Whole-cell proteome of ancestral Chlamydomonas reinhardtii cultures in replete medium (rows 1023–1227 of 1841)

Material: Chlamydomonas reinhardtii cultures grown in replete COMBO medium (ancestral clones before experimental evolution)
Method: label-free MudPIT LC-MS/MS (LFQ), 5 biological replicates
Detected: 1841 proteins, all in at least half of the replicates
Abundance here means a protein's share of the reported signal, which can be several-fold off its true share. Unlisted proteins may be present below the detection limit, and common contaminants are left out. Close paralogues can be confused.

1023. CHLRE_06g284550v5 (NusG-like N-terminal domain-containing protein): 58 ppm
1024. CHLRE_16g695100v5 (Acyl-CoA oxidase): 57 ppm
1025. CHLRE_06g282800v5 (isocitrate lyase): 57 ppm
1026. CHLRE_11g468350v5 (FAD-binding domain-containing protein): 57 ppm
1027. CHLRE_09g415800v5 (MI domain-containing protein): 57 ppm
1028. CHLRE_12g519300v5 (Uncharacterized protein): 57 ppm
1029. CHLRE_17g737050v5 (Rab-GAP TBC domain-containing protein): 57 ppm
1030. CHLRE_13g586350v5 (Photolyase/cryptochrome alpha/beta domain-containing protein): 57 ppm
1031. CHLRE_16g666301v5 (40S ribosomal protein S30): 56 ppm
1032. CHLRE_09g406050v5 (CTP synthase): 56 ppm
1033. CHLRE_17g728100v5 (Peptidase M20 dimerisation domain-containing protein): 56 ppm
1034. CHLRE_10g439150v5 (AAA+ ATPase domain-containing protein): 56 ppm
1035. CHLRE_11g467524v5 (Uridine diphosphate glucose pyrophosphatase NUDT14): 56 ppm
1036. CHLRE_02g099150v5 (Uncharacterized protein): 56 ppm
1037. Cre07.g352550.t1.2: 56 ppm
1038. CHLRE_13g572900v5 (oligopeptidase A): 56 ppm
1039. CHLRE_01g026600v5 (Uncharacterized protein): 56 ppm
1040. CHLRE_03g179800v5 (Uncharacterized protein): 56 ppm
1041. CHLRE_09g406600v5 (Uncharacterized protein): 56 ppm
1042. CHLRE_03g177053v5 (TATA-binding protein interacting (TIP20) domain-containing protein): 56 ppm
1043. CHLRE_06g298350v5 (Uncharacterized protein): 56 ppm
1044. CHLRE_10g423550v5 (Aromatic amino acid beta-eliminating lyase/threonine aldolase domain-containing protein): 56 ppm
1045. CHLRE_16g663200v5 (cGMP-dependent protein kinase): 55 ppm
1046. CHLRE_02g118900v5 (Metal-dependent protein hydrolase): 55 ppm
1047. CHLRE_09g398252v5 (Uncharacterized protein): 55 ppm
1048. SSNA1 (Microtubule nucleation factor SSNA1): 55 ppm
1049. CHLRE_11g467630v5 (Amidase domain-containing protein): 55 ppm
1050. CHLRE_16g674800v5 (Plastid lipid-associated protein/fibrillin conserved domain-containing protein): 55 ppm
1051. CHLRE_16g666550v5 (Uncharacterized protein): 55 ppm
1052. CHLRE_16g682725v5 (Uncharacterized protein): 55 ppm
1053. CHLRE_01g013801v5 (Tocopherol cyclase): 55 ppm, detected in 3 of 5
1054. CHLRE_03g144967v5 (AAA+ ATPase domain-containing protein): 54 ppm
1055. CHLRE_14g619100v5 (ATP-dependent Clp protease proteolytic subunit): 54 ppm
1056. Cre12.g514850.t1.2: 54 ppm
1057. CHLRE_12g517400v5 (Uncharacterized protein): 54 ppm
1058. CHLRE_12g510800v5 (Mg-protoporphyrin IX chelatase): 54 ppm
1059. CHLRE_03g202400v5 (Mitochondrial carrier protein): 54 ppm
1060. CHLRE_05g232200v5 (NADH:ubiquinone reductase (non-electrogenic)): 54 ppm
1061. CHLRE_14g612633v5 (Pherophorin domain-containing protein): 54 ppm
1062. CHLRE_09g405500v5 (Uncharacterized protein): 54 ppm
1063. CHLRE_13g565450v5 (Adenylosuccinate lyase): 53 ppm
1064. CHLRE_13g592450v5 (Coatomer subunit epsilon): 53 ppm
1065. Cre16.g656400.t1.2: 53 ppm
1066. CHLRE_04g214502v5 (UDP-glucose 4-epimerase): 53 ppm
1067. CHLRE_10g444800v5 (Uncharacterized protein): 53 ppm
1068. CHLRE_12g504950v5 (Uricase): 53 ppm
1069. CHLRE_06g267700v5 (Peptidase S49 domain-containing protein): 52 ppm
1070. CHLRE_12g554953v5 (Electron transfer flavoprotein subunit beta): 52 ppm
1071. CHLRE_02g073650v5 (Pre-mRNA-processing factor 19): 52 ppm
1072. CHLRE_01g001750v5 (peptidylprolyl isomerase): 52 ppm
1073. CHLRE_13g607000v5 (Peptidase M20 dimerisation domain-containing protein): 52 ppm
1074. CHLRE_09g396650v5 (Phosphate acetyltransferase): 52 ppm
1075. CHLRE_03g158750v5 (RNA helicase): 52 ppm
1076. CHLRE_06g259100v5 (Uncharacterized protein): 52 ppm
1077. CHLRE_12g499800v5 (Uncharacterized protein): 52 ppm
1078. CHLRE_09g414200v5 (Uncharacterized protein): 52 ppm
1079. CHLRE_14g633750v5 (TOG domain-containing protein): 52 ppm
1080. CHLRE_10g448650v5 (DAGKc domain-containing protein): 52 ppm
1081. CHLRE_01g002400v5 (Fungal lipase-type domain-containing protein): 52 ppm
1082. CHLRE_09g403034v5 (Isochorismatase-like domain-containing protein): 51 ppm
1083. CHLRE_16g657350v5 (Uncharacterized protein): 51 ppm
1084. CHLRE_07g328150v5 (protein disulfide-isomerase): 51 ppm
1085. CHLRE_12g528700v5 (Uncharacterized protein): 51 ppm
1086. CHLRE_08g362900v5 (PsbP C-terminal domain-containing protein): 51 ppm
1087. CHLRE_16g669550v5 (cysteine-S-conjugate beta-lyase): 51 ppm, detected in 4 of 5
1088. CHLRE_09g392500v5 (BAR domain-containing protein): 51 ppm
1089. CHLRE_06g304400v5 (SOUL heme-binding protein): 51 ppm
1090. CHLRE_10g454150v5 (Maltose O-acetyltransferase): 51 ppm, detected in 4 of 5
1091. CHLRE_03g145967v5 (tRNA-binding domain-containing protein): 50 ppm
1092. CHLRE_11g467640v5 (Uncharacterized protein): 50 ppm
1093. CHLRE_09g386200v5 (RNA-editing substrate-binding complex 6 protein domain-containing protein): 50 ppm
1094. CHLRE_03g176250v5 (V-type proton ATPase subunit): 50 ppm
1095. CHLRE_16g676314v5 (Eukaryotic translation initiation factor 3 subunit H): 50 ppm, detected in 4 of 5
1096. CHLRE_17g710150v5 (AAA+ ATPase domain-containing protein): 50 ppm
1097. CHLRE_12g524600v5 (AB hydrolase-1 domain-containing protein): 50 ppm, detected in 4 of 5
1098. CHLRE_04g223850v5 (RNA helicase): 50 ppm
1099. CHLRE_06g278221v5 (Uncharacterized protein): 50 ppm
1100. CHLRE_09g410050v5 (Sodium/potassium exporting P-type ATPase 1): 50 ppm
1101. CHLRE_16g675850v5 (Acyl-CoA dehydrogenase): 50 ppm, detected in 4 of 5
1102. CHLRE_09g408300v5 (Uncharacterized protein): 49 ppm
1103. CHLRE_10g461900v5 (NADP-dependent oxidoreductase domain-containing protein): 49 ppm
1104. CHLRE_07g319100v5 (Prostaglandin E synthase 2): 49 ppm
1105. CHLRE_14g619166v5 (non-specific serine/threonine protein kinase): 49 ppm
1106. CHLRE_02g082250v5 (Homoserine kinase): 49 ppm
1107. CHLRE_12g541800v5 (Prolyl endopeptidase): 49 ppm
1108. CHLRE_17g737400v5 (WSC domain-containing protein): 49 ppm, detected in 3 of 5
1109. CHLRE_07g319300v5 (Uncharacterized protein): 49 ppm
1110. CHLRE_07g334900v5 (Methyl-accepting transducer domain-containing protein): 48 ppm
1111. CHLRE_12g489700v5 (ornithine carbamoyltransferase): 48 ppm
1112. CHLRE_08g365692v5 (Uncharacterized protein): 48 ppm
1113. Cre02.g080650.t1.2: 48 ppm
1114. CHLRE_13g603900v5 (phenylalanine--tRNA ligase): 48 ppm, detected in 4 of 5
1115. CHLRE_16g651750v5 (isoleucine--tRNA ligase): 48 ppm
1116. CHLRE_03g145747v5 (Chorismate synthase): 48 ppm
1117. CHLRE_04g216600v5 (AAA+ ATPase domain-containing protein): 48 ppm, detected in 4 of 5
1118. CHLRE_09g400050v5 (Uncharacterized protein): 48 ppm, detected in 4 of 5
1119. CHLRE_17g732250v5 (Uncharacterized protein): 48 ppm
1120. CHLRE_08g376100v5 (3'(2'),5'-bisphosphate nucleotidase 1): 48 ppm
1121. CHLRE_16g674950v5 (Amine oxidase domain-containing protein): 48 ppm
1122. CHLRE_02g107300v5 (4-hydroxy-tetrahydrodipicolinate synthase): 48 ppm
1123. CHLRE_01g034000v5 (Importin N-terminal domain-containing protein): 48 ppm
1124. CHLRE_02g085900v5 (Inositol-1-monophosphatase): 48 ppm
1125. CHLRE_16g670300v5 (Suppressor of forked domain-containing protein): 48 ppm
1126. Cre06.g251500.t1.2: 48 ppm
1127. CHLRE_03g170350v5 (Uncharacterized protein): 48 ppm, detected in 4 of 5
1128. CHLRE_12g538100v5 (Uncharacterized protein): 47 ppm
1129. CHLRE_16g678213v5 (Palmitoyl-protein thioesterase 1): 47 ppm
1130. CHLRE_01g042550v5 (ER membrane protein complex subunit 1): 47 ppm
1131. CHLRE_06g278087v5 (DUF7605 domain-containing protein): 47 ppm
1132. CHLRE_09g394547v5 (CBM20 domain-containing protein): 47 ppm
1133. CHLRE_14g618400v5 (ABC transporter domain-containing protein): 47 ppm
1134. CHLRE_12g520200v5 (CREG-like beta-barrel domain-containing protein): 47 ppm, detected in 4 of 5
1135. petJ (Cytochrome c6, chloroplastic): 46 ppm, detected in 3 of 5
1136. CHLRE_01g051500v5 (Uncharacterized protein): 46 ppm
1137. CHLRE_17g746597v5 (Carboxypeptidase): 46 ppm
1138. CHLRE_06g296400v5 (Isovaleryl-CoA dehydrogenase, mitochondrial): 46 ppm
1139. CHLRE_03g189400v5 (serine--tRNA ligase): 46 ppm
1140. CHLRE_05g247950v5 (Uncharacterized protein): 46 ppm, detected in 4 of 5
1141. CHLRE_14g633550v5 (SCP2 domain-containing protein): 46 ppm
1142. CHLRE_13g578650v5 (NAD(P)-binding domain-containing protein): 46 ppm
1143. CHLRE_05g232750v5 (non-specific serine/threonine protein kinase): 45 ppm
1144. CHLRE_13g571700v5 (Calcium-dependent protein kinase): 45 ppm, detected in 4 of 5
1145. CHLRE_03g206800v5 (Major facilitator superfamily (MFS) profile domain-containing protein): 45 ppm, detected in 4 of 5
1146. Cre13.g585150.t1.2: 45 ppm
1147. ycf4 (Photosystem I assembly protein Ycf4): 45 ppm
1148. CHLRE_17g726850v5 (TROVE domain-containing protein): 45 ppm
1149. CHLRE_11g467531v5 (Flagellar associated protein): 45 ppm
1150. CHLRE_16g679150v5 (Amidohydrolase-related domain-containing protein): 45 ppm
1151. CHLRE_07g327350v5 (Calcium/calmodulin-dependent protein kinase II association-domain domain-containing protein): 45 ppm
1152. CHLRE_01g026550v5 (T-complex protein 1 subunit eta): 44 ppm
1153. CHLRE_06g306601v5 (anthranilate synthase): 44 ppm
1154. CHLRE_03g204350v5 (ATP-dependent Clp protease proteolytic subunit): 44 ppm, detected in 4 of 5
1155. CHLRE_02g100200v5 (Mitochondrial NADH:ubiquinone oxidoreductase 19 kDa subunit): 44 ppm
1156. CHLRE_03g155250v5 (Fungal lipase-like domain-containing protein): 44 ppm, detected in 4 of 5
1157. CHLRE_12g553250v5 (Phosphofructokinase domain-containing protein): 44 ppm
1158. CHLRE_08g368950v5 (3-dehydroquinate synthase, chloroplastic): 44 ppm
1159. CHLRE_02g119900v5 (Peptidase C1A papain C-terminal domain-containing protein): 44 ppm
1160. CHLRE_06g264200v5 (Succinate dehydrogenase [ubiquinone] iron-sulfur subunit, mitochondrial): 43 ppm
1161. CHLRE_07g318450v5 (Protein transport protein Sec61 subunit beta): 43 ppm
1162. CHLRE_08g378000v5 (DFDF domain-containing protein): 43 ppm, detected in 4 of 5
1163. CHLRE_12g484200v5 (Uncharacterized protein): 43 ppm, detected in 4 of 5
1164. CHLRE_10g433000v5 (glycine--tRNA ligase): 43 ppm
1165. CHLRE_12g501200v5 (SKP1-like protein): 43 ppm
1166. TOC34 (Translocase of chloroplast 34 homolog, chloroplastic): 43 ppm
1167. CHLRE_16g679800v5 (Dienelactone hydrolase domain-containing protein): 43 ppm
1168. STT7 (Serine/threonine-protein kinase stt7, chloroplastic): 43 ppm
1169. CHLRE_02g117500v5 (hexokinase): 43 ppm, detected in 4 of 5
1170. CHLRE_12g531100v5 (proteasome endopeptidase complex): 43 ppm, detected in 4 of 5
1171. P54346 (Histone H2B.3): 43 ppm, detected in 3 of 5
1172. atpI (ATP synthase subunit a, chloroplastic): 42 ppm
1173. CHLRE_01g004350v5 (BRO1 domain-containing protein): 42 ppm
1174. CHLRE_11g478100v5 (SnoaL-like domain-containing protein): 42 ppm
1175. CHLRE_17g696250v5 (MI domain-containing protein): 42 ppm
1176. CHLRE_01g033400v5 (Mitochondrial import inner membrane translocase subunit): 42 ppm
1177. psbL (Photosystem II reaction center protein L): 42 ppm
1178. CHLRE_09g395350v5 (Uncharacterized protein): 42 ppm
1179. CHLRE_02g143650v5 (Uncharacterized protein): 42 ppm
1180. CHLRE_17g726050v5 (Ubiquitin carboxyl-terminal hydrolase): 42 ppm, detected in 4 of 5
1181. clpP (ATP-dependent Clp protease proteolytic subunit): 42 ppm
1182. CHLRE_02g095089v5 (Inosine triphosphate pyrophosphatase): 41 ppm
1183. CHLRE_17g708800v5 (Glutathione synthetase): 41 ppm
1184. CHLRE_15g636800v5 (Glutathione S-transferase): 41 ppm, detected in 4 of 5
1185. CHLRE_12g519000v5 (phosphoribosylanthranilate isomerase): 41 ppm, detected in 4 of 5
1186. CHLRE_02g107150v5 (Uncharacterized protein): 41 ppm
1187. Cre10.g439400.t1.1: 41 ppm
1188. Cre13.g592500.t1.1: 41 ppm
1189. CHLRE_12g550400v5 (Uncharacterized protein): 41 ppm
1190. CHLRE_02g144650v5 (Phosphate transporter): 41 ppm
1191. CHLRE_17g731850v5 (2,4-dienoyl-CoA reductase [(3E)-enoyl-CoA-producing]): 41 ppm
1192. CHLRE_07g330300v5 (RRM domain-containing protein): 41 ppm, detected in 4 of 5
1193. CHLRE_09g409500v5 (DNA/RNA-binding protein Alba-like domain-containing protein): 41 ppm
1194. CHLRE_03g206450v5 (Uncharacterized protein): 41 ppm, detected in 4 of 5
1195. CHLRE_12g510400v5 (Uncharacterized protein): 41 ppm
1196. CHLRE_02g087950v5 (methionine--tRNA ligase): 41 ppm
1197. CHLRE_02g141400v5 (phosphoenolpyruvate carboxykinase (ATP)): 41 ppm, detected in 3 of 5
1198. CHLRE_14g617450v5 (Uncharacterized protein): 40 ppm
1199. CHLRE_02g118500v5 (Coatomer subunit beta'): 40 ppm
1200. CHLRE_01g039550v5 (Plastid lipid-associated protein/fibrillin conserved domain-containing protein): 40 ppm
1201. CHLRE_13g587500v5 (Amine oxidase domain-containing protein): 40 ppm
1202. CHLRE_14g610950v5 (Proteasome subunit beta): 40 ppm, detected in 4 of 5
1203. CHLRE_06g269450v5 (Eukaryotic translation initiation factor 3 subunit G): 40 ppm
1204. CHLRE_07g345500v5 (Uncharacterized protein): 40 ppm
1205. CHLRE_14g614350v5 (Uncharacterized protein): 40 ppm
1206. CHLRE_17g708450v5 (Peptidase M11 gametolysin domain-containing protein): 40 ppm
1207. CHLRE_16g677765v5 (Alpha-2-macroglobulin domain-containing protein): 40 ppm
1208. CHLRE_03g164600v5 (Plasma membrane ATPase): 40 ppm, detected in 4 of 5
1209. CHLRE_06g282000v5 (starch synthase): 40 ppm
1210. CHLRE_09g402256v5 (Uncharacterized protein): 40 ppm
1211. CHLRE_05g244950v5 (Uncharacterized protein): 39 ppm
1212. CHLRE_01g012150v5 (peptidylprolyl isomerase): 39 ppm
1213. CHLRE_03g193950v5 (Ferredoxin-thioredoxin reductase catalytic chain, chloroplastic): 39 ppm
1214. CHLRE_14g615800v5 (CASTOR/POLLUX/SYM8 ion channel conserved domain-containing protein): 39 ppm
1215. CHLRE_07g347050v5 (EF-hand domain-containing protein): 39 ppm
1216. CHLRE_12g503450v5 (Uncharacterized protein): 39 ppm
1217. CHLRE_02g105500v5 (Peptidase M20 dimerisation domain-containing protein): 39 ppm
1218. CHLRE_12g489750v5 (Cilia- and flagella-associated protein 52): 39 ppm
1219. CHLRE_03g189950v5 (STI1 domain-containing protein): 39 ppm
1220. CHLRE_01g011100v5 (Terpene cyclase/mutase family member): 39 ppm, detected in 4 of 5
1221. CHLRE_08g373250v5 (Proteasome subunit alpha type): 39 ppm
1222. CHLRE_04g221400v5 (Uncharacterized protein): 39 ppm
1223. CHLRE_09g409350v5 (Uncharacterized protein): 39 ppm, detected in 4 of 5
1224. CHLRE_43g760497v5 (Clp R domain-containing protein): 38 ppm, detected in 4 of 5
1225. CHLRE_12g536800v5 (Uncharacterized protein): 38 ppm
1226. CHLRE_02g142650v5 (Pherophorin domain-containing protein): 38 ppm
1227. CHLRE_01g047800v5 (Uncharacterized protein): 38 ppm